**PI 16:0_20:2**

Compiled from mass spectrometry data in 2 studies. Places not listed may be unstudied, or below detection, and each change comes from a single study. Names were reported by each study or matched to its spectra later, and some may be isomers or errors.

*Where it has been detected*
tongue (Homo sapiens)	1 study
liver (Macaca fascicularis)	1 study
blood serum (Macaca fascicularis)	1 study
hepatic portal vein serum (Macaca fascicularis)	1 study